== XP_020930925.1 – vigilin in Sus scrofa ==

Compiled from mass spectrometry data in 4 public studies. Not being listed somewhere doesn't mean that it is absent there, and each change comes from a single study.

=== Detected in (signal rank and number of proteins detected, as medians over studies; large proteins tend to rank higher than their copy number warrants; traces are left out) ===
- mandibular alveolar bone — #32 of 400 (1 study)
- maxillary alveolar bone — #47 of 430 (1 study)
- muscle satellite cells — #500 of 2700 (1 study)
- skeletal muscle — #650 of 2100 (1 study)
- skeletal muscle (upper arm) — #590 of 1600 (1 study)
- skeletal muscle (thigh) — #630 of 1700 (1 study)
- heart — #1100 of 1700 (1 study)